**LOC100782820 (Malate synthase) in Glycine max**

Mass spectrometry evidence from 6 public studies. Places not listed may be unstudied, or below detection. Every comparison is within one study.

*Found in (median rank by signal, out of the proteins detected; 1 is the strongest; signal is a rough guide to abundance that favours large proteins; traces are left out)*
root — no. 470 of 5500 (1 study)
miso (microbial community with Glycine max) — no. 490 of 1200 (1 study)
alternative protein food — no. 1000 of 4300 (1 study)
leaf — no. 1500 of 4500 (2 studies, 1100 to 1900)
seed — no. 2000 of 3500 (1 study)